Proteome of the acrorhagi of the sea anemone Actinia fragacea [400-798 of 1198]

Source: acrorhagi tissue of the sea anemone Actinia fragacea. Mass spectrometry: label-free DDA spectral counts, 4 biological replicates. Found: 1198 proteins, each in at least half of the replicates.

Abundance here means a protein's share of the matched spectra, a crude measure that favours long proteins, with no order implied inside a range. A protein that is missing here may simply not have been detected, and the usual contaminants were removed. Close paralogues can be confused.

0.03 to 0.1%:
  LOC116286305 Prefoldin subunit 3
  LOC116286317 Uncharacterized protein LOC116286317
  LOC116286353 Uncharacterized protein LOC116286353
  LOC116286507 Large ribosomal subunit protein eL30
  LOC116286609 Uncharacterized protein LOC116286609
  LOC116286766 Unconventional myosin-XVIIIa-like
  LOC116286995 Peptidyl-prolyl cis-trans isomerase
  LOC116287234 Uncharacterized protein LOC116287234
  LOC116287298 Uncharacterized protein LOC116287298 isoform X1
  LOC116287348 High mobility group protein B1-like isoform X1
  LOC116287350 Cholinesterase 1-like
  LOC116287356 N-acetylglucosamine-6-sulfatase-like
  LOC116287358 Uncharacterized protein LOC116287358 isoform X1
  LOC116287580 Cholinesterase 1-like
  LOC116287609 Uncharacterized protein LOC116287609
  LOC116287700 Acetyl-coenzyme A synthetase
  LOC116287824 Neurotrypsin-like
  LOC116287876 Serine/threonine-protein phosphatase
  LOC116287880 Glutathione hydrolase 1 proenzyme-like
  LOC116287920 Hypoxia up-regulated protein 1
  LOC116288113 Proliferation-associated protein 2G4-like
  LOC116288193 Collagen triple helix repeat-containing protein 1-like
  LOC116288228 Inorganic pyrophosphatase
  LOC116288379 Lipoxygenase homology domain-containing protein 1-like
  LOC116288450 Glyoxalase 3-like
  LOC116288756 Golgi reassembly-stacking protein 2-like
  LOC116288807 4-hydroxyphenylpyruvate dioxygenase
  LOC116288847 L-dopachrome isomerase
  LOC116288977 Myosin regulatory light polypeptide 9-like
  LOC116289090 Prefoldin subunit 5-like isoform X1
  LOC116289128 Mucin-like protein isoform X1
  LOC116289169 Proteasome subunit beta
  LOC116289412 U6 snRNA-associated Sm-like protein LSm3
  LOC116289870 Coactosin-like protein
  LOC116290039 Uncharacterized protein LOC116290039
  LOC116290172 Uncharacterized protein LOC116290172
  LOC116290248 Uncharacterized protein LOC116290248
  LOC116290256 Sorbitol dehydrogenase
  LOC116290375 Large ribosomal subunit protein P2
  LOC116290534 Rootletin-like isoform X1
  LOC116290565 Uncharacterized protein LOC116290565
  LOC116290584 Protein-glucosylgalactosylhydroxylysine glucosidase
  LOC116290617 Gelsolin, cytoplasmic-like
  LOC116290900 Xylose isomerase
  LOC116290964 Dehydrogenase/reductase SDR family member 6
  LOC116291125 Radixin-like
  LOC116291169 THAP domain-containing protein 4-like
  LOC116291174 Phosphomannomutase
  LOC116291270 Transforming acidic coiled-coil-containing protein 3-like
  LOC116291322 Phosphatidylinositol-binding clathrin assembly protein LAP-like
  LOC116291596 60S ribosomal protein L36
  LOC116291686 Lysosome-associated membrane glycoprotein 5
  LOC116291868 La-related protein 1B-like
  LOC116291892 Uncharacterized protein LOC116291892 isoform X2
  LOC116291963 Translationally-controlled tumor protein homolog
  LOC116292149 Proteasomal ubiquitin receptor ADRM1-A-like isoform X1
  LOC116292285 Marginal zone B- and B1-cell-specific protein-like
  LOC116292475 Vesicle-associated membrane protein-associated protein B-like
  LOC116292589 Calnexin-like
  LOC116292757 Uncharacterized protein LOC116292757
  LOC116292807 Metalloendopeptidase
  LOC116293217 Splicing factor 3B subunit 1
  LOC116293307 Cathepsin B-like
  LOC116293457 dihydrofolate reductase
  LOC116293597 Endothelin-converting enzyme 1-like isoform X1
  LOC116293611 Endothelin-converting enzyme 2-like
  LOC116294142 Hsp90 chaperone protein kinase-targeting subunit
  LOC116294151 Elongation factor 1-alpha
  LOC116294308 Pyruvate dehydrogenase E1 component subunit alpha
  LOC116294387 fumarate hydratase
  LOC116294454 Citrate synthase
  LOC116294612 40S ribosomal protein S6
  LOC116294613 monoamine oxidase
  LOC116294631 Large ribosomal subunit protein uL22
  LOC116294716 Nck-associated protein 1 homolog isoform X2
  LOC116294800 Splicing factor 3A subunit 1
  LOC116294842 ATP synthase F(1) complex subunit delta, mitochondrial
  LOC116294882 Barrier-to-autointegration factor-like protein
  LOC116294908 Uncharacterized protein LOC116294908
  LOC116294917 Purple acid phosphatase
  LOC116294984 Serine hydroxymethyltransferase
  LOC116294998 Tubulin alpha-3 chain-like
  LOC116295106 Metalloendopeptidase
  LOC116295164 Uncharacterized protein LOC116295164
  LOC116295253 Dystrophin-like
  LOC116295300 Myosin-9-like
  LOC116295440 Uncharacterized protein LOC116295440
  LOC116295442 Large ribosomal subunit protein uL14
  LOC116295459 Fumarylacetoacetase
  LOC116295505 Cytochrome b-c1 complex subunit 6, mitochondrial-like
  LOC116295567 40S ribosomal protein S19-like
  LOC116295739 Huntingtin-interacting protein K-like
  LOC116295784 MAGUK p55 subfamily member 6-like isoform X1
  LOC116295914 40S ribosomal protein S12
  LOC116295943 Betaine--homocysteine S-methyltransferase 1-like
  LOC116295973 ATP synthase-coupling factor 6, mitochondrial-like
  LOC116296428 Beta-galactosidase
  LOC116296508 Pollen-specific leucine-rich repeat extensin-like protein 3
  LOC116296580 Stress-70 protein, mitochondrial-like
  LOC116296610 Inositol-1-monophosphatase
  LOC116296624 NADH dehydrogenase [ubiquinone] 1 alpha subcomplex subunit 8
  LOC116296661 Uncharacterized protein LOC116296661
  LOC116296688 Uncharacterized protein LOC116296688
  LOC116296730 Basic proline-rich protein-like
  LOC116296732 10 kDa heat shock protein, mitochondrial
  LOC116296801 Endophilin-A3-like
  LOC116296816 Xaa-Pro aminopeptidase 1-like isoform X1
  LOC116296960 Aldose 1-epimerase
  LOC116297465 Protein PRRC1-like
  LOC116297612 Ras GTPase-activating protein-binding protein 1-like
  LOC116297636 S-phase kinase-associated protein 1
  LOC116297980 Sodium/potassium-transporting ATPase subunit alpha
  LOC116298078 Dickkopf-related protein 3-like
  LOC116298099 Prosaposin-like
  LOC116298165 ATP synthase F1 subunit epsilon
  LOC116298266 Uncharacterized protein LOC116298266
  LOC116298273 Cdc42-interacting protein 4 homolog
  LOC116298382 Small ribosomal subunit protein uS17
  LOC116298401 Xanthine dehydrogenase/oxidase-like
  LOC116298489 Branchpoint-bridging protein
  LOC116298543 Uncharacterized protein LOC116298543
  LOC116298646 cathepsin X
  LOC116298718 Coadhesin-like
  LOC116298724 Uncharacterized protein LOC116298724
  LOC116298930 40S ribosomal protein S27
  LOC116299018 Heat shock 70 kDa protein 4-like isoform X1
  LOC116299023 Trichohyalin-like isoform X1
  LOC116299028 Endothelin-converting enzyme 1-like
  LOC116299037 Endothelin-converting enzyme 1-like
  LOC116299051 Deleted in malignant brain tumors 1 protein-like
  LOC116299072 Heat shock factor-binding protein 1
  LOC116299325 Protein enabled homolog isoform X1
  LOC116299393 Serine/threonine-protein phosphatase
  LOC116299574 Collagen alpha-1(I) chain-like isoform X1
  LOC116299581 Mammalian ependymin-related protein 1-like
  LOC116299584 Mammalian ependymin-related protein 1-like
  LOC116299663 Uncharacterized protein LOC116299663
  LOC116299831 Catenin alpha-2-like
  LOC116299835 Muscle, skeletal receptor tyrosine protein kinase-like isoform X1
  LOC116299855 Polyhomeotic-like protein 2
  LOC116299876 Glutamyl aminopeptidase-like
  LOC116299945 Uncharacterized protein LOC116299945 isoform X1
  LOC116300011 Folate receptor gamma-like
  LOC116300021 Pyruvate kinase
  LOC116300096 Ubiquilin
  LOC116300284 Large ribosomal subunit protein uL6
  LOC116300307 Beta-arrestin-1-like isoform X1
  LOC116300603 Uncharacterized protein LOC116300603
  LOC116300606 Dipeptidase
  LOC116300735 Uncharacterized protein LOC116300735
  LOC116300812 Ankyrin repeat domain-containing protein 36B-like
  LOC116301037 Uncharacterized protein LOC116301037
  LOC116301086 Lamina-associated polypeptide 2-like isoform X1
  LOC116301113 Alanine--glyoxylate aminotransferase
  LOC116301237 Optineurin-like isoform X1
  LOC116301426 Ubiquitin-conjugating enzyme E2 N
  LOC116301660 Rab GDP dissociation inhibitor
  LOC116301743 ZP domain-containing protein-like
  LOC116301764 Protein disulfide-isomerase
  LOC116301791 ADP-ribosylation factor
  LOC116301898 Adenylate kinase
  LOC116302212 Protein CASC4-like isoform X1
  LOC116302216 Glutamate dehydrogenase
  LOC116302246 2,3-bisphosphoglycerate-independent phosphoglycerate mutase
  LOC116302441 Charged multivesicular body protein 5
  LOC116302625 Uncharacterized protein LOC116302625
  LOC116302681 Dipeptidyl peptidase 2-like
  LOC116302693 ATP synthase subunit d, mitochondrial
  LOC116302944 Coiled-coil domain-containing protein CG32809-like isoform X1
  LOC116303033 Neural cell adhesion molecule 2-like isoform X1
  LOC116303098 Plasminogen-like
  LOC116303122 S-formylglutathione hydrolase
  LOC116303199 Uncharacterized protein LOC116303199
  LOC116303334 Switch-associated protein 70-like
  LOC116303415 Ras-related C3 botulinum toxin substrate 1
  LOC116303457 Ornithine aminotransferase
  LOC116303643 Small ribosomal subunit protein eS17
  LOC116303685 F-actin-capping protein subunit beta
  LOC116303719 Protein phosphatase 1 regulatory subunit 12B
  LOC116303830 Dihydrolipoyllysine-residue succinyltransferase component of 2-oxoglutarate dehydrogenase complex, mitochondrial
  LOC116303855 Transcription factor BTF3
  LOC116303859 Cdc42 homolog
  LOC116303935 S-adenosylmethionine synthase
  LOC116303936 S-adenosylmethionine synthase
  LOC116303995 RNA helicase
  LOC116304091 Universal stress protein A-like protein
  LOC116304173 Mechanosensory protein 2-like
  LOC116304332 ATP-dependent (S)-NAD(P)H-hydrate dehydratase
  LOC116304537 Adrenodoxin-like
  LOC116304635 dihydroxy-acid dehydratase
  LOC116304706 guanylate cyclase
  LOC116304731 Programmed cell death protein 5
  LOC116304908 60S ribosomal protein L18-like
  LOC116304926 Endophilin-B1-like isoform X1
  LOC116305142 Early endosome antigen 1-like
  LOC116305190 NPC intracellular cholesterol transporter 2-like
  LOC116305451 Proteasome subunit alpha type
  LOC116305465 Ras-like GTP-binding protein RHO
  LOC116305500 Uncharacterized protein LOC116305500
  LOC116305525 Protein SET-like
  LOC116305692 Tetraspanin
  LOC116305713 Cathepsin L1-like
  LOC116305783 Metalloendopeptidase
  LOC116305849 Uncharacterized protein LOC116305849
  LOC116306054 TOM1-like protein 2 isoform X1
  LOC116306151 SAP domain-containing ribonucleoprotein-like
  LOC116306260 Dipeptidyl peptidase 3
  LOC116306372 Uncharacterized protein LOC116306372
  LOC116306472 Uncharacterized protein LOC116306472 isoform X1
  LOC116306524 Myosin-2 essential light chain-like
  LOC116306811 Uncharacterized protein LOC116306811
  LOC116306884 Histone H2A
  LOC116306919 Stress response protein nst1-like
  LOC116306924 Uncharacterized protein LOC116306924 isoform X1
  LOC116307000 chitinase
  LOC116307079 Ectonucleoside triphosphate diphosphohydrolase 1-like
  LOC116307094 Glucosamine-6-phosphate isomerase
  LOC116307800 A disintegrin and metalloproteinase with thrombospondin motifs 16-like
  LOC116307820 Small glutamine-rich tetratricopeptide repeat-containing protein alpha-like
  LOC116307829 VWFA domain-containing protein
  LOC116307834 Uncharacterized protein LOC116307834
  LOC116307841 Purple acid phosphatase
  LOC116307851 Uncharacterized protein LOC116307851
  LOC116308009 Choline transporter-like protein
  LOC116308103 Protein/nucleic acid deglycase DJ-1-like
  LOC116308183 Uncharacterized protein LOC116308183
  LOC116308302 Lipoxygenase homology domain-containing protein 1-like
  LOC116308367 Epidermal growth factor receptor substrate 15-like 1 isoform X1
  LOC116308411 Riboflavin-binding protein-like
  LOC116308419 Shootin-1-like isoform X1
  LOC116308490 Guanine nucleotide-binding protein subunit gamma
  LOC116308597 Large ribosomal subunit protein uL11
  LOC116308605 Metalloendopeptidase
  LOC116308659 Retinal dehydrogenase 1-like
  LOC116308701 Uncharacterized protein LOC116308701
  LOC116308923 Galaxin-like

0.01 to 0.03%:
  LOC116286842 Uncharacterized protein LOC116286842
  LOC116286863 Sarcoplasmic reticulum histidine-rich calcium-binding protein-like
  LOC116286953 Alpha-taxilin-like
  LOC116287301 Uncharacterized protein LOC116287301
  LOC116287372 Polyadenylate-binding protein
  LOC116287585 4a-hydroxytetrahydrobiopterin dehydratase
  LOC116287703 Deleted in malignant brain tumors 1 protein-like isoform X1
  LOC116287747 Uncharacterized protein LOC116287747
  LOC116287767 Uncharacterized protein LOC116287767 isoform X1
  LOC116287878 Dynein light chain
  LOC116288218 Uncharacterized protein LOC116288218
  LOC116288363 Uncharacterized protein LOC116288363
  LOC116288423 Uncharacterized protein LOC116288423
  LOC116288513 Proteasome subunit alpha type
  LOC116288606 Uncharacterized protein LOC116288606
  LOC116288635 Uncharacterized protein LOC116288635
  LOC116288652 Heat shock cognate 70 kDa protein-like
  LOC116288816 Titin-like isoform X2
  LOC116289405 Histone H3-like
  LOC116289460 Mucin-5AC-like
  LOC116289652 Uncharacterized protein LOC116289652
  LOC116289775 Enhancer of mRNA-decapping protein 4-like isoform X1
  LOC116289909 ATP synthase subunit b
  LOC116289922 Protein MIX23
  LOC116290055 Uncharacterized protein LOC116290055
  LOC116290089 Metalloendopeptidase
  LOC116290094 Dolichyl-diphosphooligosaccharide--protein glycosyltransferase subunit 2
  LOC116290140 peptidylprolyl isomerase
  LOC116290423 Elongation factor 1-delta-like isoform X1
  LOC116290614 Fibulin-1-like
  LOC116290776 Uncharacterized protein LOC116290776
  LOC116290999 Metalloendopeptidase
  LOC116291087 Ribokinase
  LOC116291191 Inactive rhomboid protein 1-like isoform X1
  LOC116291920 U6 snRNA-associated Sm-like protein LSm4
  LOC116291922 Large ribosomal subunit protein eL6
  LOC116291958 Uncharacterized protein LOC116291958
  LOC116292054 Cathepsin L1-like
  LOC116292168 Microtubule-associated protein futsch-like isoform X1
  LOC116292269 Nucleoplasmin-like protein ANO39 isoform X1
  LOC116292558 Histone H2A
  LOC116292641 AP complex subunit beta
  LOC116292782 L-rhamnose-binding lectin ELEL-1-like
  LOC116292800 Prominin-1-A-like isoform X1
  LOC116293184 Adenosine deaminase
  LOC116293308 Heterogeneous nuclear ribonucleoprotein D-like isoform X1
  LOC116293613 Protein NipSnap homolog 1-like
  LOC116293739 Uncharacterized protein LOC116293739
  LOC116293825 Di-N-acetylchitobiase
  LOC116293898 Asparagine--tRNA ligase, cytoplasmic
  LOC116293930 RNA helicase
  LOC116294037 Collagen alpha-1(XII) chain-like isoform X1
  LOC116294186 Reticulocalbin-3
  LOC116294269 Uncharacterized protein LOC116294269
  LOC116294577 Actin-related protein 2/3 complex subunit 4
  LOC116294627 Heterogeneous nuclear ribonucleoprotein K-like
  LOC116294643 Protein diaphanous homolog 2-like isoform X1
  LOC116294644 E1 ubiquitin-activating enzyme
  LOC116294868 Collagen alpha-1(I) chain-like
  LOC116294918 Glutaminyl-peptide cyclotransferase
  LOC116294964 Large ribosomal subunit protein uL29
  LOC116295151 Cathepsin L1-like
  LOC116295166 Synaptic vesicle membrane protein VAT-1 homolog
  LOC116295302 Hemicentin-1-like
  LOC116295310 Ferritin
  LOC116295369 Myelin transcription factor 1-like protein
  LOC116295620 Uncharacterized protein LOC116295620 isoform X2
  LOC116295677 small monomeric GTPase
  LOC116295736 Retinoid-inducible serine carboxypeptidase
  LOC116295815 Antho-RFamide neuropeptides type 2-like isoform X1
  LOC116295844 Reticulocalbin-3
  LOC116295882 Proteasome subunit alpha type
  LOC116296372 40S ribosomal protein S7
  LOC116296390 Scaffold attachment factor B1-like isoform X1
  LOC116296441 Uncharacterized protein LOC116296441
  LOC116296559 Aminopeptidase NAALADL1-like
  LOC116296620 NADH dehydrogenase [ubiquinone] flavoprotein 2, mitochondrial-like
  LOC116296680 Carboxylic ester hydrolase
  LOC116296690 small monomeric GTPase
  LOC116296726 Uncharacterized protein LOC116296726 isoform X1
  LOC116296968 Nucleoside diphosphate kinase
  LOC116296973 GTP cyclohydrolase 1 feedback regulatory protein
  LOC116297087 Electron transfer flavoprotein subunit alpha
  LOC116297541 Uncharacterized protein LOC116297541
  LOC116297570 Grainyhead-like protein 2 homolog isoform X1
  LOC116297631 Cysteine-rich protein 2-like
  LOC116297682 Uncharacterized protein LOC116297682
  LOC116297774 Uncharacterized protein LOC116297774
  LOC116297822 Protein LONG AFTER FAR-RED 3-like
  LOC116298198 Twinfilin
  LOC116298313 Progranulin-like
  LOC116298437 ADP-ribosylation factor-binding protein GGA2-like
  LOC116298439 Enoyl-CoA hydratase, mitochondrial
  LOC116298457 Uncharacterized protein LOC116298457 isoform X1
  LOC116298541 Adenosine kinase
  LOC116298698 Deleted in malignant brain tumors 1 protein-like isoform X1
  LOC116298748 Scavenger receptor cysteine-rich type 1 protein M130-like
  LOC116298807 protein disulfide-isomerase
  LOC116298913 28 kDa heat- and acid-stable phosphoprotein-like
  LOC116299282 ATP synthase subunit alpha
  LOC116299314 Amyloid beta A4 precursor protein-binding family B member 1-interacting protein-like isoform X1
  LOC116299675 Collagen alpha-1(XV) chain-like
  LOC116299813 Prolactin-releasing peptide receptor-like
  LOC116299976 Protein disulfide-isomerase
  LOC116299979 Secretory carrier-associated membrane protein
  LOC116300117 Protein PRY1-like
  LOC116300296 serine--tRNA ligase
  LOC116300701 Small ribosomal subunit protein uS13
  LOC116301429 GRIP1-associated protein 1-like
  LOC116301515 Eukaryotic translation initiation factor 3 subunit J
  LOC116301530 Pumilio homolog 2-like
  LOC116302059 Histone H1-delta-like
  LOC116302305 Heterogeneous nuclear ribonucleoprotein R-like
  LOC116302321 15-oxoprostaglandin 13-reductase
  LOC116302439 Secreted protein PRY1-like
  LOC116302796 Caprin-1-like
  LOC116303020 Hemicentin-2-like
  LOC116303034 Hemicentin-1-like
  LOC116303040 Uncharacterized protein LOC116303040
  LOC116303129 Probable glycerol kinase
  LOC116303172 SH3 domain-binding glutamic acid-rich-like protein 3
  LOC116303235 Flagellar radial spoke protein 2-like
  LOC116303605 Large ribosomal subunit protein eL24
  LOC116303694 Membrane metallo-endopeptidase-like 1 isoform X1
  LOC116303721 Protein phosphatase 1 regulatory subunit 12B-like
  LOC116303942 SH3 domain-containing kinase-binding protein 1-like
  LOC116304096 Uncharacterized protein LOC116304096
  LOC116304107 Protein DEK-like
  LOC116304115 Protein DEK-like
  LOC116304253 RalBP1-associated Eps domain-containing protein 1-like isoform X1
  LOC116304369 Uncharacterized protein LOC116304369
  LOC116304415 Uncharacterized protein LOC116304415
  LOC116304420 Transcription initiation factor TFIID subunit 7-like
  LOC116304725 Tenascin-like
  LOC116304746 Nuclear transport factor 2
  LOC116304789 Glutathione hydrolase 1 proenzyme-like
  LOC116304952 Peptidyl-prolyl cis-trans isomerase
  LOC116305028 Uncharacterized protein LOC116305028
  LOC116305119 40S ribosomal protein S8
  LOC116305184 Muscle M-line assembly protein unc-89-like
  LOC116305247 Uncharacterized protein LOC116305247
  LOC116305734 Paxillin-like isoform X1
  LOC116305772 Uncharacterized protein LOC116305772
  LOC116306084 Myosin-2 essential light chain-like
  LOC116306322 Myosin light chain 3, skeletal muscle isoform-like
  LOC116306447 Hornerin-like
  LOC116306814 Prosaposin-like
  LOC116306879 Epoxide hydrolase 1-like
  LOC116306920 Protein kinase C and casein kinase substrate in neurons protein 2-like
  LOC116306921 40S ribosomal protein S10-like
  LOC116306956 Uncharacterized protein LOC116306956
  LOC116307442 Tetraspanin
  LOC116307528 N-acetylneuraminate lyase
  LOC116307696 Actin cytoskeleton-regulatory complex protein SLA1-like
  LOC116308191 Uncharacterized protein LOC116308191
  LOC116308478 Chymotrypsin-like elastase family member 2A
  LOC116308546 Uncharacterized protein LOC116308546
  LOC116308623 NSFL1 cofactor p47-like
  LOC116308625 Adapter molecule crk-like
  LOC116308635 Nucleosome assembly protein 1-like 1
  LOC116308794 Protein FAM114A2-like
  LOC116308816 Small ubiquitin-related modifier
  LOC116309041 Glutamate carboxypeptidase 2-like